## Neurospora crassa nuo-24, NADH-ubiquinone oxidoreductase 24 kDa subunit, mitochondrial

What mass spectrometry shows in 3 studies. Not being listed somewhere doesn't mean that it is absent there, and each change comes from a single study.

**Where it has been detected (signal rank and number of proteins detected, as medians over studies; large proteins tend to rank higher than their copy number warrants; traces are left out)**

• conidia | #710 of 3600 (1 study)
• cultured cells | #700 of 3200 (2 studies, 600 to 790)
• mycelium | #1100 of 3600 (1 study)